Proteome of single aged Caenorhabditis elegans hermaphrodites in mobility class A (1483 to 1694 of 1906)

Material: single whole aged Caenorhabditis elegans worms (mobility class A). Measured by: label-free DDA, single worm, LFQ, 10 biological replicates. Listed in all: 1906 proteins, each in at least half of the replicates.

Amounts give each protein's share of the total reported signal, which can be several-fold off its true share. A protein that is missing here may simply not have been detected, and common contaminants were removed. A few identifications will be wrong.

- B0001.4 Probable uridine-cytidine kinase	58 ppm, detected in 7 of 10
- vps-20 Related to yeast Vacuolar Protein Sorting factor	57 ppm, detected in 8 of 10
- CELE_Y44A6D.2 Antitoxin	57 ppm, detected in 7 of 10
- ragc-1 RAs-related GTP binding protein C homolog	57 ppm, detected in 9 of 10
- CELE_F55F8.2 RNA helicase	57 ppm
- tmem-120 TMEM (Human TransMEMbrane protein) homolog	57 ppm
- CELE_M142.5 AD domain-containing protein	56 ppm, detected in 8 of 10
- rhi-1 Probable rho GDP-dissociation inhibitor	56 ppm
- arx-4 Probable actin-related protein 2/3 complex subunit 2	56 ppm
- C08F8.9 Uncharacterized protein	56 ppm, detected in 8 of 10
- scm-1 Secretory carrier-associated membrane protein	56 ppm, detected in 9 of 10
- spd-5 Spindle-defective protein 5	56 ppm, detected in 9 of 10
- hoe-1 Zinc phosphodiesterase ELAC protein 2 homolog	56 ppm
- spl-3 Sphingosine Phosphate Lyase	55 ppm
- C17C3.1 Palmitoyl-CoA hydrolase	55 ppm, detected in 9 of 10
- teg-4 CPSF_A domain-containing protein	55 ppm, detected in 9 of 10
- srpa-68 Signal recognition particle subunit SRP68	55 ppm
- T24H10.1 Putative transcription elongation factor S-II	55 ppm, detected in 8 of 10
- CELE_Y82E9BR.14 GLTP domain-containing protein	55 ppm
- tbb-6 Tubulin beta chain	55 ppm
- ZK1320.2 Uncharacterized protein ZK1320.2	55 ppm, detected in 8 of 10
- lsm-3 U6 snRNA-associated Sm-like protein LSm3	55 ppm, detected in 8 of 10
- plk-1 Serine/threonine-protein kinase plk-1	55 ppm, detected in 5 of 10
- ddx-27 RNA helicase	54 ppm
- istr-1 IST1 homolog	54 ppm
- SRP54 Signal recognition particle 54 kDa protein	54 ppm, detected in 8 of 10
- F09E5.8 Pyridoxal phosphate homeostasis protein	54 ppm, detected in 9 of 10
- csn-4 COP9 signalosome complex subunit 4	54 ppm, detected in 9 of 10
- CELE_H14E04.2 Winged helix-turn-helix domain-containing protein	54 ppm
- pgp-2 p-GlycoProtein related	54 ppm
- odr-8 Ufm1-specific protease	54 ppm
- lntl-1 LIN-24 (Twenty-four) Like	54 ppm
- emg-1 Ribosomal RNA small subunit methyltransferase nep-1	53 ppm, detected in 7 of 10
- dhs-9 DeHydrogenases, Short chain	53 ppm
- ampd-1 AMP deaminase	53 ppm
- dpm-1 Dolichol-phosphate mannosyltransferase subunit 1	53 ppm, detected in 8 of 10
- mvk-1 MeValonate Kinase	53 ppm, detected in 9 of 10
- CELE_H34C03.2 Ubiquitin carboxyl-terminal hydrolase	53 ppm
- clp-7 Calpain catalytic domain-containing protein	53 ppm, detected in 9 of 10
- mua-3 Transmembrane cell adhesion receptor mua-3	53 ppm, detected in 8 of 10
- rpb-12 RNA Polymerase II (B) subunit	53 ppm, detected in 7 of 10
- mthf-1 Probable methylenetetrahydrofolate reductase (NADPH)	53 ppm, detected in 8 of 10
- rpa-2 RPA_C domain-containing protein	53 ppm, detected in 8 of 10
- acin-1 ACINus (Mammalian Apoptotic Chromatin condensation Inducer in the Nucleus) homolog	52 ppm
- B0379.1 Uncharacterized protein	52 ppm, detected in 7 of 10
- W03F9.1 Zinc finger protein ZPR1 homolog	52 ppm, detected in 8 of 10
- dnj-29 J domain-containing protein	52 ppm
- rsp-2 Probable splicing factor, arginine/serine-rich 2	52 ppm
- glrx-22 Glutaredoxin domain-containing protein	52 ppm
- glb-1 Globin-like protein	52 ppm
- Y73F4A.1 DOMON domain-containing protein Y73F4A.1	51 ppm, detected in 6 of 10
- mek-2 Dual specificity mitogen-activated protein kinase kinase mek-2	51 ppm
- rpoa-2 DNA-directed RNA polymerase I subunit RPA2 homolog	51 ppm, detected in 8 of 10
- CELE_F39B2.3 PKS_ER domain-containing protein	51 ppm
- ilys-3 Invertebrate-type lysozyme 3	51 ppm, detected in 7 of 10
- CELE_Y38E10A.24 Complex I-B12	51 ppm, detected in 8 of 10
- tag-151 Pre-rRNA-processing protein TSR1 homolog	51 ppm, detected in 9 of 10
- C18B2.3 Uncharacterized protein	51 ppm
- dis-3 Probable exosome complex exonuclease RRP44	51 ppm
- dnc-1 Dynactin subunit 1	51 ppm, detected in 9 of 10
- F10D7.3 Uncharacterized monothiol glutaredoxin F10D7.3	51 ppm, detected in 7 of 10
- emc-2 ER membrane protein complex subunit 2	51 ppm, detected in 8 of 10
- C48B6.2 U3 small nucleolar ribonucleoprotein protein imp3	51 ppm, detected in 9 of 10
- mif-2 MIF-like protein mif-2	51 ppm, detected in 7 of 10
- tsfm-1 Elongation factor Ts, mitochondrial	51 ppm, detected in 9 of 10
- CELE_F08F8.7 Ribulose-phosphate 3-epimerase	51 ppm, detected in 7 of 10
- ddx-15 Pre-mRNA-splicing factor ATP-dependent RNA helicase ddx-15	51 ppm
- immt-2 MICOS complex subunit MIC60-2	50 ppm, detected in 9 of 10
- spl-1 Sphingosine-1-phosphate lyase	50 ppm
- inx-13 Innexin	50 ppm, detected in 7 of 10
- ZK669.3 GILT-like protein ZK669.3	50 ppm, detected in 7 of 10
- CELE_R186.3 Signal recognition particle receptor subunit beta	50 ppm
- lcmt-1 Leucine carboxyl methyltransferase 1	50 ppm
- ZK673.2 Probable adenylate kinase isoenzyme ZK673.2	50 ppm, detected in 7 of 10
- cra-1 N-terminal acetyltransferase B complex subunit NAA25 homolog	49 ppm
- abf-2 Antibacterial factor-related peptide 2	49 ppm, detected in 9 of 10
- dli-1 Dynein light intermediate chain	49 ppm
- CELE_Y50D7A.10 ADF-H domain-containing protein	49 ppm, detected in 9 of 10
- col-119 Col_cuticle_N domain-containing protein	49 ppm, detected in 7 of 10
- ntl-9 CCR4-NOT transcription complex subunit 9	49 ppm, detected in 9 of 10
- dbn-1 DreBriN 1/DreBriN-like (Where Drebrin is from Developmentally REgulated BRaIN protein) family homolog	49 ppm, detected in 8 of 10
- rpb-2 DNA-directed RNA polymerase II subunit RPB2	49 ppm, detected in 9 of 10
- rbm-34 RNA Binding Motif protein homolog	49 ppm, detected in 9 of 10
- cul-1 Cullin-1	49 ppm
- tram-1 Translocating chain-associated membrane protein	49 ppm, detected in 8 of 10
- eak-7 TLDc domain-containing protein	48 ppm, detected in 8 of 10
- wdr-4 tRNA (guanine-N(7)-)-methyltransferase non-catalytic subunit	48 ppm, detected in 8 of 10
- CELE_F39H2.3 GCV_T domain-containing protein	48 ppm
- zwl-1 Protein zwilch homolog	48 ppm
- ani-1 Anillin-like protein 1	48 ppm, detected in 9 of 10
- emc-1 ER membrane protein complex subunit 1	48 ppm, detected in 9 of 10
- catp-8 Probable manganese-transporting ATPase catp-8	48 ppm, detected in 9 of 10
- CELE_JC8.2 WD_REPEATS_REGION domain-containing protein	48 ppm, detected in 6 of 10
- asp-2 Peptidase A1 domain-containing protein	48 ppm
- ufd-3 Ubiquitin fusion degradation protein 3 homolog	47 ppm
- CELE_F10E7.5 Ribosome assembly factor mrt4	47 ppm, detected in 8 of 10
- CELE_T03F1.11 EF-hand domain-containing protein	47 ppm, detected in 5 of 10
- CELE_Y71G12B.10 Hydroxymethylglutaryl-CoA lyase	47 ppm, detected in 8 of 10
- CELE_Y69A2AR.28 PEST proteolytic signal-containing nuclear protein	47 ppm, detected in 8 of 10
- CELE_Y53F4B.18 Amidase domain-containing protein	47 ppm
- tin-9.1 Mitochondrial import inner membrane translocase subunit Tim9	47 ppm, detected in 9 of 10
- CELE_F21H7.5 Major sperm protein	47 ppm, detected in 8 of 10
- CELE_Y76B12C.3 Sep15_SelM domain-containing protein	47 ppm, detected in 6 of 10
- arx-3 Actin-related protein 2/3 complex subunit	47 ppm, detected in 7 of 10
- kin-10 Casein kinase II subunit beta	47 ppm, detected in 6 of 10
- CELE_F41E6.12 DUF19 domain-containing protein	47 ppm
- ran-5 RanBD1 domain-containing protein	47 ppm, detected in 9 of 10
- C14B9.2 Probable protein disulfide-isomerase A4	47 ppm, detected in 9 of 10
- cdr-6 CaDmium Responsive	46 ppm, detected in 8 of 10
- C34C12.8 GrpE protein homolog, mitochondrial	46 ppm, detected in 5 of 10
- CELE_T24H7.2 Hypoxia up-regulated protein 1	46 ppm, detected in 9 of 10
- CELE_Y51H7C.13 CC domain-containing protein	46 ppm, detected in 9 of 10
- rmd-3 Regulator of Microtubule Dynamics	46 ppm, detected in 6 of 10
- agl-1 Glycogen debrancher	46 ppm, detected in 9 of 10
- CELE_T13C2.6 EGF-like domain-containing protein	46 ppm, detected in 9 of 10
- nxf-1 Nuclear RNA export factor 1	46 ppm, detected in 9 of 10
- clec-223 C-type LECtin	46 ppm
- gst-42 Probable maleylacetoacetate isomerase	46 ppm, detected in 8 of 10
- npp-13 Nuclear pore protein	46 ppm, detected in 9 of 10
- C34E7.4 GM2 Activator Protein family member	45 ppm, detected in 8 of 10
- Y54E10A.10 Ribosome production factor 2 homolog	45 ppm
- sart-3 Spliceosome associated factor 3, U4/U6 recycling protein	45 ppm
- letm-1 LETM1 (Leucine zipper, EF-hand, TransMembrane mitochondrial protein) homolog	45 ppm
- B0272.4 Uncharacterized protein B0272.4	45 ppm, detected in 9 of 10
- CELE_Y46E12BL.2 NUC173 domain-containing protein	45 ppm
- gop-3 SAM50-like protein gop-3	45 ppm
- mpst-6 MercaptoPyruvate SulfurTransferase homolog	45 ppm
- CELE_Y7A5A.1 Delta(24)-sterol reductase	45 ppm, detected in 9 of 10
- exl-1 Chloride intracellular channel exl-1	45 ppm, detected in 7 of 10
- ent-1 Equilibrative Nucleoside Transporter	45 ppm, detected in 6 of 10
- vps-28 Vacuolar protein sorting-associated protein 28 homolog	45 ppm
- csn-1 COP9 signalosome complex subunit 1	45 ppm, detected in 7 of 10
- CELE_Y43F8A.2 Lipoprotein	44 ppm, detected in 8 of 10
- T26G10.1 Putative ATP-dependent RNA helicase T26G10.1	44 ppm, detected in 8 of 10
- mcm-5 DNA replication licensing factor mcm-5	44 ppm, detected in 8 of 10
- rde-12 DEAD-box ATP-dependent RNA helicase rde-12	44 ppm, detected in 8 of 10
- dpf-3 Dipeptidyl Peptidase Four (IV) family	44 ppm, detected in 9 of 10
- arx-7 Actin-related protein 2/3 complex subunit 5	44 ppm, detected in 6 of 10
- aipl-1 WD_REPEATS_REGION domain-containing protein	44 ppm
- uba-2 SUMO-activating enzyme subunit uba-2	44 ppm, detected in 9 of 10
- uggt-1 UDP-Glucose Glycoprotein glucosylTransferase	43 ppm
- ykt-6 YKT6 (Yeast v-SNARE) homolog	43 ppm, detected in 7 of 10
- mca-2 Calcium-transporting ATPase	43 ppm
- bbln-1 Bublin coiled-coil protein	43 ppm, detected in 5 of 10
- CELE_F37C12.3 Acyl carrier protein	42 ppm, detected in 5 of 10
- syf-1 SYF pre-mRNA splicing factor homolog	42 ppm, detected in 8 of 10
- sun-1 Sun domain-containing protein 1	42 ppm, detected in 8 of 10
- R05D3.9/R05D3.10 Uncharacterized protein R05D3.9	42 ppm, detected in 6 of 10
- drp-1 Dynamin-1-like protein drp-1	42 ppm
- CELE_T02H6.1 WD_REPEATS_REGION domain-containing protein	42 ppm
- gst-10 Glutathione S-transferase P 10	42 ppm, detected in 9 of 10
- swsn-1 SANT domain-containing protein	42 ppm
- unc-132 AAA_28 domain-containing protein	42 ppm, detected in 8 of 10
- gld-1 Female germline-specific tumor suppressor gld-1	42 ppm, detected in 9 of 10
- CELE_R148.3 DUF2846 domain-containing protein	42 ppm, detected in 5 of 10
- CELE_Y54G11A.3 RNA helicase	42 ppm, detected in 9 of 10
- CELE_Y54H5A.2 Protein HGH1 homolog	41 ppm, detected in 9 of 10
- famh-136 FAM161 homolog famh-136	41 ppm, detected in 6 of 10
- vwa-8 VWFA domain-containing protein	41 ppm, detected in 9 of 10
- CELE_F53F1.3 Aldo_ket_red domain-containing protein	41 ppm
- dao-2 DB domain-containing protein	41 ppm, detected in 6 of 10
- pph-5 Serine/threonine-protein phosphatase 5	41 ppm
- gss-1 Glutathione synthetase	41 ppm
- nasp-1 Protein NASP homolog 1	40 ppm, detected in 8 of 10
- 3E324 WD repeat-containing protein 55	40 ppm, detected in 9 of 10
- rae-1 mRNA export factor rae-1	40 ppm, detected in 8 of 10
- mtr-4 mRNA transport homolog 4	40 ppm, detected in 7 of 10
- rfl-1 NEDD8-activating enzyme E1 catalytic subunit	40 ppm, detected in 8 of 10
- pfd-3 Probable prefoldin subunit 3	40 ppm, detected in 5 of 10
- sup-26 SUPpressor	40 ppm, detected in 8 of 10
- T03F6.3 Glucosamine-6-phosphate deaminase	40 ppm
- lis-1 Lissencephaly-1 homolog	40 ppm, detected in 9 of 10
- mtrr-1 Methionine synthase reductase	40 ppm, detected in 9 of 10
- ncbp-1 Nuclear cap-binding protein subunit 1	40 ppm
- inx-8 Innexin-8	40 ppm, detected in 5 of 10
- C02F5.3 Uncharacterized GTP-binding protein C02F5.3	40 ppm, detected in 7 of 10
- rab-5 RAB family	40 ppm, detected in 5 of 10
- imp-2 Intramembrane protease 2	40 ppm, detected in 7 of 10
- C35D10.6 Aldo_ket_red domain-containing protein	40 ppm, detected in 6 of 10
- pus-1 PseudoU_synth_1 domain-containing protein	40 ppm, detected in 6 of 10
- tax-6 Serine/threonine-protein phosphatase 2B catalytic subunit	40 ppm, detected in 7 of 10
- CELE_K10C3.5 Tr-type G domain-containing protein	40 ppm, detected in 8 of 10
- B0416.5 Uncharacterized protein B0416.5	40 ppm, detected in 7 of 10
- gfm-1 Elongation factor G, mitochondrial	39 ppm, detected in 8 of 10
- CELE_Y37E11B.5 tRNA-dihydrouridine(47) synthase	39 ppm, detected in 7 of 10
- lonp-1 Lon protease homolog, mitochondrial	39 ppm, detected in 9 of 10
- F27D4.4 Zinc finger CCCH domain-containing protein 15 homolog	39 ppm, detected in 5 of 10
- csn-6 COP9 signalosome complex subunit 6	39 ppm, detected in 8 of 10
- npp-7 Nuclear Pore complex Protein	39 ppm, detected in 9 of 10
- icln-1 Methylosome subunit pICln	39 ppm, detected in 6 of 10
- CELE_Y41D4A.4 Transmembrane 9 superfamily member	38 ppm, detected in 8 of 10
- inx-15 Innexin	38 ppm, detected in 9 of 10
- rfc-3 RFC (DNA replication factor) family	38 ppm, detected in 8 of 10
- cyn-11 Peptidyl-prolyl cis-trans isomerase 11	38 ppm, detected in 7 of 10
- clu-1 Clustered mitochondria protein homolog	38 ppm, detected in 9 of 10
- cdr-4 CaDmium Responsive	38 ppm, detected in 6 of 10
- szy-2 Suppressor of ZYg-1	38 ppm, detected in 6 of 10
- mcm-6 DNA replication licensing factor mcm-6	38 ppm, detected in 7 of 10
- CELE_Y92H12A.5 DUF2428 domain-containing protein	38 ppm, detected in 7 of 10
- eif-2bdelta Eukaryotic Initiation Factor	37 ppm
- CELE_F40F8.11 NADAR domain-containing protein	37 ppm, detected in 8 of 10
- npl-4.1/npl-4.2 Nuclear protein localization protein 4 homolog 1	37 ppm, detected in 6 of 10
- W03G11.3 Putative alpha-L-fucosidase	37 ppm, detected in 6 of 10
- sec-24.1 Yeast SEC homolog	37 ppm
- pyr-1 Multifunctional protein pyr-1	37 ppm
- dnj-19 DNaJ domain (Prokaryotic heat shock protein)	37 ppm, detected in 5 of 10
- hcp-2 HoloCentric chromosome binding Protein	37 ppm, detected in 9 of 10
- ddi-1 Protein DDI1 homolog 1	37 ppm, detected in 8 of 10
- B0395.3 Carn_acyltransf domain-containing protein	37 ppm
- CELE_F52E4.5 Fucose-specific lectin	37 ppm, detected in 6 of 10
- CELE_Y110A7A.15 Similarity	36 ppm, detected in 8 of 10
- msh-6 DNA mismatch repair protein	36 ppm, detected in 9 of 10